== Mus musculus Gpx2 – Glutathione peroxidase 2 [Q9JHC0] ==

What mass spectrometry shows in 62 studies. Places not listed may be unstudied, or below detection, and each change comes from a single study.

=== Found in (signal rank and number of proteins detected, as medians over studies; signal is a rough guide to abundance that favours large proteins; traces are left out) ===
pancreatic cancer organoids: #320 of 5100 (1 study)
Paneth cells (Mus musculus with Salmonella enterica): #400 of 4600 (1 study)
Paneth cells: #420 of 4600 (1 study)
colon (Mus musculus with Citrobacter rodentium): #450 of 4700 (1 study)
intestinal epithelial cells: #620 of 7300 (1 study)
colon crypt stem cells: #370 of 1600 (1 study)
distal colon: #730 of 6000 (1 study)
jejunum: #780 of 5400 (3 studies, 720 to 780)
intestinal crypts: #680 of 3800 (2 studies, 170 to 1200)
colon: #680 of 3400 (11 studies, middle half 510 to 700)
small intestine: #840 of 5200 (3 studies, 480 to 1100)
large intestine: #1000 of 7300 (1 study)
colon absorptive progenitor cells: #480 of 1600 (1 study)
ileum: #730 of 3600 (2 studies, 570 to 880)
intestinal organoids: #840 of 4600 (3 studies, 340 to 1100)
colon secretory progenitor cells: #430 of 1100 (1 study)
proximal colon: #1000 of 5900 (1 study)
cecum: #880 of 4200 (1 study)
saliva: #720 of 2700 (1 study)
colon enterocytes: #540 of 1500 (1 study)
colonic mucus: #570 of 1500 (1 study)
colon tuft cells: #520 of 830 (1 study)
colon epithelial cells: #1300 of 4700 (5 studies, 870 to 2600)
small intestine epithelium: #1200 of 4200 (2 studies, 800 to 1700)
ileum (Mus musculus with Schistosoma mansoni): #640 of 1100 (1 study)
intestine: #1500 of 6000 (4 studies, 570 to 2700)
trachea: #770 of 1300 (1 study)
stomach: #2000 of 7700 (3 studies, 1300 to 2100)
cecal submucosal edema: #1000 of 2100 (1 study)
colon epithelium (Mus musculus with Citrobacter rodentium): #1800 of 6300 (1 study)
MIN6 cells: #2300 of 8300 (1 study)
alveolar type 2 cells: #1800 of 3700 (1 study)
pancreatic islets: #3000 of 7200 (4 studies, 2800 to 3100)
sublingual gland: #2200 of 3900 (1 study)
lung: #3400 of 8500 (4 studies, 3100 to 6800)
pluripotent stem cells: #3900 of 7000 (1 study)

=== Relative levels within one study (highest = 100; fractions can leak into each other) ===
large intestine 100, small intestine 79, stomach 45, lung 11

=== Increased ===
Hpb infection (day 14) vs naive, in control mice [duodenum of adult MCPT5WT x ST2f/f littermate control mice]: 3.8× (n=4)
Hpb infection (day 14) vs naive, in mast cell ST2 cKO mice [duodenum of adult MCPT5Cre x ST2f/f mast cell ST2 conditional knockout mice]: 3.5× (n=4)
48 h vs 0 h [mouse embryonic stem cell-derived gastruloids]: quantified only in 48 h (n=3)
72 h vs 0 h [mouse embryonic stem cell-derived gastruloids]: quantified only in 72 h (n=3)
Keap1 knockdown vs wild type [mitochondria-enriched fractions from early-passage intestinal organoids of C57BL/6 mice]: 2.4× (n=3)
hepatocyte Atg7 knockout with p62 S351A vs control [cytoplasmic fraction of livers from 3-month-old C57BL/6 mice]: 38×
hepatocyte-specific Atg7 knockout vs control [cytoplasmic fraction of livers from 3-month-old C57BL/6 mice]: 82×
beta-cell Vps41 knockout vs floxed control [pancreatic islets of female mice]: 2.3× (n=3)

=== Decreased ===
DSS-induced colitis vs healthy control [colon of adult C57BL/6 mice]: 1.7× (n=2)
wild-type C. rodentium-attached cells (6 dpi) vs uninfected [EpCAM+ colonic epithelial cells sorted from distal colon of C57BL/6 mice]: 1.8× (n=3)
CRM12 C. rodentium-attached cells (6 dpi) vs uninfected [EpCAM+ colonic epithelial cells sorted from distal colon of C57BL/6 mice]: 1.9× (n=3)
C. rodentium-attached vs non-attached cells, wild-type infection at 6 dpi [EpCAM+ colonic epithelial cells sorted from distal colon of C57BL/6 mice]: 1.6× (n=3)
C. rodentium-attached vs non-attached cells, CRM12 infection at 6 dpi [EpCAM+ colonic epithelial cells sorted from distal colon of C57BL/6 mice]: 1.6× (n=3)
serum/LIF steady state vs 2iL ground state [mouse E14Tg2a embryonic stem cells]: quantified only in 2iL ground state (n=3)
epiblast-like stem cells (72 h) vs 2iL ground state [mouse E14Tg2a embryonic stem cells]: 3.1× (n=3)
2iL to serum/LIF for 1 day vs 2iL [mouse E14Tg2a embryonic stem cells]: 5.8× (n=3)
2iL to serum/LIF for 3 days vs 2iL [mouse E14Tg2a embryonic stem cells]: 6.4× (n=3); this study has 2 more such comparisons
differentiated enterocyte-like state (Wnt inhibition with IWP-2) vs crypt-like state (Wnt stimulation with CHIR99021) [mini-gut organoids grown from mouse Lgr5+ intestinal stem cells in Matrigel]: 1.7× (n=3)
differentiated (Wnt inhibition, IWP-2) vs crypt-like (Wnt stimulation, CHIR99021) [mini-gut organoids grown in Matrigel from mouse Lgr5+ intestinal stem cells]: 1.7× (n=3)
p62 T352A knock-in vs p62 wild type, both with hepatocyte Atg7 knockout [cytoplasmic fraction of livers from 3-month-old C57BL/6 mice]: 62×

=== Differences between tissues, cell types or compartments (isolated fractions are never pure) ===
RFP-positive vs reporter-negative cells [FACS-sorted cells from mouse embryonic stem cell-derived gastruloids]: quantified only in RFP-positive (n=3)